Title: Enterococcus faecalis clpB (ATP-dependent chaperone ClpB)

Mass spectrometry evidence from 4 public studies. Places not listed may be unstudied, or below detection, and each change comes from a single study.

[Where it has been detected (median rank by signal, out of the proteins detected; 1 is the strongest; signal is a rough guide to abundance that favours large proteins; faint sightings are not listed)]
cultured cells; rank 210 of 1700 (3 studies, 8 to 300)

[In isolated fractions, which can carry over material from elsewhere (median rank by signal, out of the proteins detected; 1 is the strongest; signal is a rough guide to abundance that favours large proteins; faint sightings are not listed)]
cultured cells, soluble fraction; rank 420 of 1500 (1 study)

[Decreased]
4 h vs 1 h after dilution into fresh BHI, in Enterococcus faecalis OG1RF cultures in BHI broth: 4.3-fold (n=3)
6 h vs 1 h after dilution into fresh BHI, in Enterococcus faecalis OG1RF cultures in BHI broth: 4.1-fold (n=3)